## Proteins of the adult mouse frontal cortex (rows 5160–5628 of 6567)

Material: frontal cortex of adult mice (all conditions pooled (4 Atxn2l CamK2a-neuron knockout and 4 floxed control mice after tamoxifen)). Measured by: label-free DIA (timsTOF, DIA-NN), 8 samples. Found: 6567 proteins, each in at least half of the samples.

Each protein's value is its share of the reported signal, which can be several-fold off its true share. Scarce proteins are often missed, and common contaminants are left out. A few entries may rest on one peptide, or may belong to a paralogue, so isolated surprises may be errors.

rank	symbol	description	matched species	amount (ppm)	seen in
5160	DMAC2L			7.7	8/8
5161	VEZF1			7.7	7/8
5162	STXBP2			7.7	8/8
5163	PHF20L1			7.6	8/8
5164	RIC8A			7.6	8/8
5165	CDK7			7.6	8/8
5166	DHX57			7.6	8/8
5167	CA5B			7.6	8/8
5168	ITPR2			7.6	8/8
5169	DOCK2			7.6	8/8
5170	FOXP1			7.6	8/8
5171	ZC3H12B			7.6	8/8
5172	CC2D1B			7.6	8/8
5173	PDE8A			7.6	7/8
5174	RNF128			7.6	8/8
5175	LSS			7.6	7/8
5176	MATN4			7.6	8/8
5177	KCNJ2			7.6	8/8
5178	CDH22			7.6	8/8
5179	POGZ			7.6	8/8
5180	LRRN1			7.6	8/8
5181	ITGB3			7.6	8/8
5182	FLCN			7.6	8/8
5183	C1orf122	Chromosome 1 open reading frame 122	Balaenoptera musculus	7.5	8/8
5184	HSPBP1			7.5	8/8
5185	DYRK1B			7.5	8/8
5186	RBFOX3			7.5	8/8
5187	ATP8B1			7.5	5/8
5188	ANKDD1A			7.5	7/8
5189	MSRB3			7.5	7/8
5190	EIF1AX			7.5	8/8
5191	SP3			7.5	7/8
5192	CLASRP			7.5	7/8
5193	MED22			7.5	8/8
5194	BRD8			7.5	8/8
5195	DGKQ			7.5	6/8
5196	KCNK2			7.5	8/8
5197	GRAMD1A			7.5	7/8
5198	INTS9			7.5	8/8
5199	AMOTL1			7.5	7/8
5200	DESI2			7.5	7/8
5201	SNX11			7.5	8/8
5202	CACHD1			7.5	8/8
5203	SHISA6			7.5	8/8
5204	MTERF2			7.4	6/8
5205	RNF220			7.4	6/8
5206	PSME4			7.4	8/8
5207	DDX3Y			7.4	6/8
5208	MCC			7.4	8/8
5209	LMLN			7.4	8/8
5210	CDC123			7.4	8/8
5211	LPCAT2			7.4	8/8
5212	SATB2			7.4	8/8
5213	MORF4L1			7.4	8/8
5214	RMDN2			7.4	7/8
5215	MRPS24			7.3	8/8
5216	LRP4			7.3	8/8
5217	TAMM41			7.3	5/8
5218	CLIP4			7.3	8/8
5219	GTF3C1			7.3	8/8
5220	GPAM			7.3	8/8
5221	COQ5			7.3	7/8
5222	SUDS3			7.3	8/8
5223	SAMHD1			7.3	8/8
5224	TULP4			7.3	8/8
5225	TRIM24			7.3	8/8
5226	UNC5D			7.3	8/8
5227	LTN1			7.3	8/8
5228	CACUL1			7.3	8/8
5229	SYT9			7.3	8/8
5230	POLR2H			7.3	8/8
5231	TGFBI			7.3	7/8
5232	ARFRP1			7.2	7/8
5233	MTSS1			7.2	8/8
5234	SSR3			7.2	8/8
5235	LDB2			7.2	7/8
5236	CDH18			7.2	8/8
5237	GABRA5			7.2	7/8
5238	FCHSD2			7.2	8/8
5239	NEMF			7.2	5/8
5240	TRHDE			7.2	8/8
5241	DDX47			7.2	8/8
5242	HDAC3			7.2	8/8
5243	SPG21			7.2	7/8
5244	RBM15			7.2	8/8
5245	SELENOK			7.2	6/8
5246	OTUB2			7.2	8/8
5247	ARHGEF10			7.2	8/8
5248	CANT1			7.2	7/8
5249	Fam131a	Family with sequence similarity 131, member A	Cricetulus griseus	7.2	8/8
5250	TBC1D23			7.2	8/8
5251	PHF10			7.1	8/8
5252	SUN2			7.1	8/8
5253	EFNA3			7.1	7/8
5254	UTP18			7.1	8/8
5255	SOAT1			7.1	5/8
5256	PHAX			7.1	7/8
5257	APC2			7.1	8/8
5258	TGFBRAP1			7.1	8/8
5259	RNF121			7.1	7/8
5260	PARL			7.1	8/8
5261	BRIX1			7.1	7/8
5262	MB			7.1	7/8
5263	NFKB1			7.1	8/8
5264	IGKV4-1			7.1	8/8
5265	MBD3			7.1	8/8
5266	CBLL1			7.1	8/8
5267	WDR35			7.1	8/8
5268	PLIN3			7	8/8
5269	TUBG1			7	8/8
5270	NRF1			7	6/8
5271	POLR3F			7	8/8
5272	PCYT1A			7	8/8
5273	NME3			7	7/8
5274	NEUROD2			7	8/8
5275	SPCS3			7	8/8
5276	ANAPC2			7	7/8
5277	GALNT13			7	8/8
5278	POFUT2			7	8/8
5279	ZDHHC8			7	5/8
5280	TRIM36			7	7/8
5281	CASP3			7	8/8
5282	ZNF384			7	6/8
5283	ARSA			7	6/8
5284	INTS6			7	8/8
5285	SDF4			7	6/8
5286	MMS19			7	8/8
5287	DNTTIP1			7	6/8
5288	SLAIN2			7	6/8
5289	IPO8			7	8/8
5290	FRS2			6.9	6/8
5291	PABPC5			6.9	8/8
5292	STK3			6.9	8/8
5293	PXK			6.9	8/8
5294	FUT11			6.9	8/8
5295	METTL14			6.9	8/8
5296	LIPE			6.9	8/8
5297	PDE1C			6.9	7/8
5298	COG2			6.9	8/8
5299	XPOT			6.9	8/8
5300	ZNF24			6.9	8/8
5301	EFHD1			6.9	8/8
5302	WNK3			6.9	8/8
5303	TNKS			6.9	8/8
5304	NUP37			6.9	6/8
5305	RECK			6.9	7/8
5306	SLITRK2			6.9	8/8
5307	SEMA4C			6.9	8/8
5308	NBR1			6.9	7/8
5309	KIF1C			6.9	8/8
5310	ANKRD49			6.9	7/8
5311	BACE1			6.9	8/8
5312	FOCAD			6.8	8/8
5313	FAM169A	Soluble lamin-associated protein of 75 kDa isoform X2	Neomonachus schauinslandi	6.8	8/8
5314	FRZB			6.8	8/8
5315	Tmem223	TM223 protein	Orthonyx spaldingii	6.8	4/8
5316	TDG			6.8	8/8
5317	MYO5B			6.8	8/8
5318	RAI1			6.8	7/8
5319	ERO1B			6.8	8/8
5320	UBA52			6.8	6/8
5321	MACO1			6.8	8/8
5322	STAC2			6.8	8/8
5323	YIPF3			6.8	8/8
5324	POLR2D			6.8	8/8
5325	RING1			6.8	8/8
5326	RHOBTB2			6.8	8/8
5327	RPS6KA4			6.8	8/8
5328	COCH			6.8	8/8
5329	ZBTB16			6.8	8/8
5330	BAG3			6.8	8/8
5331	S100a11	Protein S100	Phodopus roborovskii	6.8	8/8
5332	PPWD1			6.7	8/8
5333	PKN2			6.7	8/8
5334	CNTN5			6.7	7/8
5335	UBE2Q2			6.7	8/8
5336	MARS2			6.7	8/8
5337	DPH1			6.7	8/8
5338	EXOSC8			6.7	8/8
5339	RBMS1			6.7	6/8
5340	MEPCE			6.7	8/8
5341	NUP50			6.7	7/8
5342	DNAAF10			6.7	5/8
5343	FAM13C			6.7	6/8
5344	DCAF5			6.7	8/8
5345	HARS2			6.7	8/8
5346	RPGR			6.6	8/8
5347	GTF3C2			6.6	7/8
5348	MED17			6.6	8/8
5349	DHRS13			6.6	7/8
5350	RCBTB1			6.6	6/8
5351	OSBPL7			6.6	7/8
5352	HYCC1			6.6	8/8
5353	ZNF830			6.6	8/8
5354	SLC20A1			6.6	8/8
5355	CLVS2			6.6	8/8
5356	SLC27A2			6.6	8/8
5357	SMG8			6.6	8/8
5358	MYL12B			6.6	8/8
5359	ALDH3B1			6.6	5/8
5360	MAP3K2			6.6	8/8
5361	MARCHF6			6.5	8/8
5362	RASD2			6.5	5/8
5363	EMC4			6.5	8/8
5364	USP54			6.5	8/8
5365	BRD2			6.5	8/8
5366	NXPH3			6.5	8/8
5367	TFB1M			6.5	6/8
5368	INPP5B			6.5	8/8
5369	PLEKHF2			6.5	8/8
5370	DNAJC9			6.5	8/8
5371	ABCD2			6.5	8/8
5372	FBXO28			6.5	7/8
5373	KBTBD3			6.5	4/8
5374	POLR2K			6.5	7/8
5375	DCN			6.5	4/8
5376	NAB1			6.5	6/8
5377	SPAG1			6.5	8/8
5378	RRM1			6.5	8/8
5379	CTNNAL1			6.5	6/8
5380	PUS1			6.5	8/8
5381	PANX1			6.5	8/8
5382	MEF2C			6.5	8/8
5383	MANSC1			6.4	8/8
5384	RIOK3			6.4	8/8
5385	EXOSC4			6.4	7/8
5386	POFUT1			6.4	8/8
5387	PDE4DIP			6.4	8/8
5388	ZFYVE28			6.4	8/8
5389	COG1			6.4	8/8
5390	CIBAR1			6.4	8/8
5391	EPHA7			6.4	7/8
5392	PPT2			6.4	5/8
5393	SIK2			6.4	8/8
5394	SMARCC1			6.4	8/8
5395	MRPL19			6.4	4/8
5396	PPP1R3F			6.4	8/8
5397	CBFB			6.4	8/8
5398	TTC4			6.4	7/8
5399	GLRA3			6.4	7/8
5400	RHOQ			6.4	8/8
5401	ING2			6.4	8/8
5402	MIF4GD			6.4	6/8
5403	DUSP23			6.4	8/8
5404	GNG8			6.4	7/8
5405	USP16			6.4	8/8
5406	ATP11B			6.3	7/8
5407	TTLL1			6.3	8/8
5408	CAMK1G			6.3	8/8
5409	ABCA8			6.3	7/8
5410	ATG9A			6.3	8/8
5411	FCHSD1			6.3	8/8
5412	SERF2			6.3	5/8
5413	ANAPC13			6.3	8/8
5414	B4GAT1		Drosophila persimilis	6.3	4/8
5415	NELFE			6.3	6/8
5416	GLA			6.3	7/8
5417	BLOC1S2			6.3	6/8
5418	TRUB1			6.3	8/8
5419	TPH1			6.3	7/8
5420	ZNF787			6.3	8/8
5421	LGMN			6.3	4/8
5422	KIRREL3			6.3	8/8
5423	JUND			6.3	8/8
5424	SLC25A15			6.3	8/8
5425	MNAT1			6.2	8/8
5426	GBA1			6.2	5/8
5427	GPATCH8			6.2	8/8
5428	GTF2E2			6.2	8/8
5429	CAVIN3			6.2	7/8
5430	DTYMK			6.2	7/8
5431	CABP1			6.2	7/8
5432	CETN3			6.2	8/8
5433	CHRM2			6.2	7/8
5434	SLC25A10			6.2	8/8
5435	DIPK2A			6.2	8/8
5436	PCBP4			6.2	8/8
5437	ACTR6			6.2	7/8
5438	GIGYF1			6.2	4/8
5439	ZFPL1			6.2	6/8
5440	USP33			6.2	8/8
5441	GORAB			6.2	8/8
5442	SLIT2			6.2	8/8
5443	MLLT6			6.2	8/8
5444	NDN			6.2	8/8
5445	PCMTD2			6.2	7/8
5446	PNPLA6			6.1	8/8
5447	NEURL4			6.1	8/8
5448	SOWAHC			6.1	8/8
5449	FKBP10			6.1	8/8
5450	PCNX1			6.1	8/8
5451	CEMIP2			6.1	8/8
5452	VSTM2A			6.1	8/8
5453	DPP4			6.1	8/8
5454	GPATCH11			6.1	4/8
5455	KAT5			6.1	8/8
5456	BMS1			6.1	8/8
5457	JAK2			6.1	8/8
5458	IGSF1			6.1	5/8
5459	NFYC			6.1	8/8
5460	PARG			6.1	8/8
5461	CDH9			6.1	8/8
5462	SMG6			6.1	8/8
5463	TOX4			6.1	6/8
5464	SGCE			6.1	8/8
5465	ARMCX2			6	8/8
5466	NGLY1			6	8/8
5467	ZFYVE26			6	6/8
5468	BRMS1L			6	8/8
5469	SPEN			6	8/8
5470	FGD1			6	8/8
5471	TAMALIN			6	7/8
5472	SPRED3			6	8/8
5473	WASHC3			6	8/8
5474	EEIG2			6	8/8
5475	SUGP1			6	8/8
5476	ATP11A			6	7/8
5477	MSH6			6	8/8
5478	EEIG1			6	8/8
5479	NHLRC2			6	6/8
5480	EML6			6	8/8
5481	NT5C3B			6	6/8
5482	TBC1D8B			6	7/8
5483	PKP2			6	8/8
5484	INTS4			6	8/8
5485	FOXJ3			6	8/8
5486	CGGBP1			6	8/8
5487	LMTK2			6	7/8
5488	FBXO30			6	8/8
5489	ARHGEF10L			6	8/8
5490	RTN4R			5.9	7/8
5491	CACNG7			5.9	5/8
5492	UBE2E1			5.9	6/8
5493	IFT52			5.9	8/8
5494	ST8SIA3			5.9	8/8
5495	ATP23			5.9	6/8
5496	VEGFA			5.9	5/8
5497	DOCK5			5.9	7/8
5498	RBM15B			5.9	8/8
5499	PHF2			5.9	7/8
5500	C1orf50			5.9	8/8
5501	ABCG1			5.9	8/8
5502	MCUB			5.9	8/8
5503	FGGY			5.9	8/8
5504	GOLPH3L			5.9	8/8
5505	GPR107			5.9	7/8
5506	NEK1			5.9	8/8
5507	GAB2			5.9	8/8
5508	CD99L2			5.9	6/8
5509	MTFMT			5.9	8/8
5510	DCUN1D2			5.9	8/8
5511	NASP			5.9	8/8
5512	NVL			5.9	8/8
5513	SUGCT			5.9	6/8
5514	CCDC115	Vacuolar ATPase assembly protein VMA22	Rhinopithecus bieti	5.9	4/8
5515	TADA3			5.9	7/8
5516	MPHOSPH10			5.9	8/8
5517	DOP1A			5.9	8/8
5518	FOLH1			5.9	6/8
5519	COMMD5			5.9	8/8
5520	KLHL4			5.9	8/8
5521	ALKBH3			5.9	8/8
5522	SP2			5.9	8/8
5523	SNN			5.9	6/8
5524	SLC30A1			5.9	8/8
5525	CLPTM1L			5.9	8/8
5526	FER			5.9	7/8
5527	AARSD1			5.8	8/8
5528	MTF1			5.8	5/8
5529	SPTLC2			5.8	8/8
5530	NGB			5.8	8/8
5531	KLHL7			5.8	7/8
5532	ENTPD2			5.8	8/8
5533	NR3C1			5.8	6/8
5534	SLC9A5			5.8	5/8
5535	RTF2			5.8	7/8
5536	MED10			5.8	8/8
5537	SCUBE1			5.8	7/8
5538	TBC1D25			5.8	8/8
5539	SIRT3			5.8	4/8
5540	TBL3			5.8	6/8
5541	PTPN6			5.8	4/8
5542	CABLES2			5.8	4/8
5543	FBXW7			5.8	8/8
5544	ATG13			5.8	6/8
5545	SAMD4B			5.7	8/8
5546	DAB2			5.7	8/8
5547	RMDN1			5.7	8/8
5548	THNSL2			5.7	6/8
5549	BBS7			5.7	8/8
5550	JMJD6			5.7	8/8
5551	BRINP3			5.7	8/8
5552	MYT1L			5.7	8/8
5553	WWP2			5.7	8/8
5554	NANOS1			5.7	8/8
5555	SHPK			5.7	5/8
5556	SNX29			5.7	8/8
5557	ANO6			5.7	8/8
5558	IFT172			5.7	8/8
5559	PLEK			5.7	8/8
5560	PLEKHD1			5.7	4/8
5561	B3GLCT			5.7	8/8
5562	GNL2			5.7	8/8
5563	FAM114A1	Protein NOXP20	Pipra filicauda	5.7	8/8
5564	FBXL3			5.7	6/8
5565	PRPF18			5.6	7/8
5566	RNF31			5.6	8/8
5567	RELA			5.6	8/8
5568	BABAM1			5.6	7/8
5569	BTAF1			5.6	8/8
5570	FBXL18			5.6	7/8
5571	C1orf52			5.6	8/8
5572	ACVR1B			5.6	8/8
5573	ERAP1			5.6	6/8
5574	MAST4			5.6	8/8
5575	TUSC2			5.6	8/8
5576	FCHO1			5.6	6/8
5577	CBLN1			5.6	4/8
5578	CDKAL1			5.6	8/8
5579	R3HCC1			5.6	8/8
5580	SMNDC1			5.6	7/8
5581	ST7			5.6	7/8
5582	DENND6B			5.6	8/8
5583	PTP4A2			5.6	7/8
5584	NIPBL			5.6	8/8
5585	ANTXR1			5.6	8/8
5586	PNISR			5.6	8/8
5587	MATK			5.6	5/8
5588	ARL4C			5.6	8/8
5589	DIMT1			5.6	6/8
5590	DIS3			5.5	8/8
5591	RADIL			5.5	8/8
5592	C1orf21			5.5	8/8
5593	SLC25A36			5.5	5/8
5594	NKAIN1			5.5	6/8
5595	MEGF10			5.5	6/8
5596	STK10			5.5	6/8
5597	ANKRD52			5.5	8/8
5598	LURAP1			5.5	8/8
5599	OTOF			5.5	5/8
5600	DHCR7			5.5	8/8
5601	GCSH			5.5	7/8
5602	PHACTR3			5.5	5/8
5603	MIGA1			5.5	6/8
5604	MORC3			5.4	8/8
5605	CAAP1			5.4	8/8
5606	TP53BP2			5.4	5/8
5607	PRR12			5.4	8/8
5608	EPC2			5.4	7/8
5609	ATN1			5.4	8/8
5610	FHIP2B			5.4	8/8
5611	CSMD1			5.4	8/8
5612	AFAP1L2			5.4	8/8
5613	PLCXD2			5.4	8/8
5614	SH3RF3			5.4	8/8
5615	KIF13A			5.4	8/8
5616	SLC38A1			5.4	5/8
5617	SORBS3			5.4	8/8
5618	ATG14			5.4	7/8
5619	TXLNG			5.4	8/8
5620	SYNGR3			5.4	5/8
5621	VRK1			5.3	8/8
5622	ERCC4			5.3	7/8
5623	MED27			5.3	8/8
5624	SMAD3			5.3	7/8
5625	SYF2			5.3	6/8
5626	EYA3			5.3	7/8
5627	FUT8			5.3	8/8
5628	ZC3HC1			5.3	8/8